== PIGT (Phosphatidylinositol glycan anchor biosynthesis class T) in Bos taurus ==

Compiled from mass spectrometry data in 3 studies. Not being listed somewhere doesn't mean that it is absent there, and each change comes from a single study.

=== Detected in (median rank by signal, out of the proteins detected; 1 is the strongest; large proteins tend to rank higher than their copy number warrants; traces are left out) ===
  granulosa cells: #1100 of 4100 (1 study)
  myoblasts: #1800 of 4800 (1 study)

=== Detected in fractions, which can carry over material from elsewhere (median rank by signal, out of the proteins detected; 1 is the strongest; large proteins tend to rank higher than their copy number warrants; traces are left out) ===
  rod outer segments, membranes: #190 of 2900 (1 study)